Title: MSMEG_2690 (DNA translocase FtsK), Mycolicibacterium smegmatis [A0QVT6]

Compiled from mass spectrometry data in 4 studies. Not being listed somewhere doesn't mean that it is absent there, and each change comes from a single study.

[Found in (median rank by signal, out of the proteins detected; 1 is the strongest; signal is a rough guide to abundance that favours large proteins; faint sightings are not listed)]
cultured cells — rank 1500 of 3700 (2 studies, 1300 to 1800)

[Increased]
heat shock 45 °C for 3 h vs 37 °C, wild type — Mycolicibacterium smegmatis MC2 155 cultures grown in 7H9 medium — 1.6x (n=3)
ΔaltRP deletion vs ΔaltRP complemented with the altRP operon, zinc-limited — ribosomes purified by sucrose cushion from Mycolicibacterium smegmatis mc2155 cultured in Sauton's medium without zinc supplementation — 2.9x (n=5)

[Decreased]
nagA deletion vs wild type — soluble protein fraction of Mycobacterium smegmatis mc2155 cells grown in 7H9 medium — quantified only in wild type (n=3)